**FILIP1L (Filamin A interacting protein 1 like), Bos taurus**

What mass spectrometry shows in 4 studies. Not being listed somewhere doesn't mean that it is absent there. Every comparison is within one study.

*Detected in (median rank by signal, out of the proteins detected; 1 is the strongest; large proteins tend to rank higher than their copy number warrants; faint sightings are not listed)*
* MDBK cells [rank 660 of 3100 (1 study)]
* MDBK cells (Bos taurus with Caprine alphaherpesvirus 1) [rank 770 of 3100 (1 study)]
* testis [rank 1800 of 4400 (1 study)]
* granulosa cells [rank 2400 of 4100 (1 study)]
* myoblasts [rank 2600 of 4800 (1 study)]